## TMED10 (Transmembrane p24 trafficking protein 10), Macaca fascicularis

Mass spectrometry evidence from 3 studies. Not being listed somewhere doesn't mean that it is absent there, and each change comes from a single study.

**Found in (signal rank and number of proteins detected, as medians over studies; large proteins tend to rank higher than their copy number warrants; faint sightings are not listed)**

spinal cord [#1200 of 5200 (1 study)]
liver [#1200 of 4300 (1 study)]
cerebral cortex [#1600 of 5300 (1 study)]

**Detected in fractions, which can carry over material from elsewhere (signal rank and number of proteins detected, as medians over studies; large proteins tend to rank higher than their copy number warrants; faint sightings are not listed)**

cerebral cortex, synaptosomes [#1100 of 7900 (1 study)]